Macaca fascicularis RAB7A (RAB7A, member RAS oncogene family) [A0A2K5U2B6]

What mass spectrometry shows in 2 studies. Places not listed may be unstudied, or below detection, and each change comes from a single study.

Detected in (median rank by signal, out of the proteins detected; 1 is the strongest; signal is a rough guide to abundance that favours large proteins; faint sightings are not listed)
* spinal cord [#460 of 5200 (1 study)]
* cerebral cortex [#650 of 5300 (1 study)]

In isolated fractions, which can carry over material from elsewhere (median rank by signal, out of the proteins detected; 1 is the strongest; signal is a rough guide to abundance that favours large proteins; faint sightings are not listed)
* cerebral cortex, synaptosomes [#520 of 7900 (1 study)]